## RNA helicase (eif4a1.L) in Xenopus laevis

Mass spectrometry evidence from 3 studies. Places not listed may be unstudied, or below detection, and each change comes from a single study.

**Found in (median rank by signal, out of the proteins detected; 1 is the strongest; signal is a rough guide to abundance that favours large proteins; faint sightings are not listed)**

  D11 blastomere | rank 190 of 430 (1 study)

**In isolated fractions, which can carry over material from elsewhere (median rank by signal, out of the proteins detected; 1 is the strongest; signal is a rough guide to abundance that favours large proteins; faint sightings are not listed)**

  egg extract, sucrose gradient fraction | rank 110 of 2000 (1 study)
  D11 blastomere, aspirated subcellular portion | rank 120 of 1200 (1 study)

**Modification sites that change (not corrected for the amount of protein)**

  S4 phosphorylation (Q6NU02): progesterone-matured Xenopus laevis oocytes injected with HA-TRIM21 mRNA | Gwl depletion vs control antibody, at germinal vesicle breakdown | 5× lower (n=5)
  S4 phosphorylation (Q6NU02): progesterone-matured Xenopus laevis oocytes injected with HA-TRIM21 mRNA | Gwl depletion vs control antibody, 4 h after germinal vesicle breakdown | 12× lower (n=5)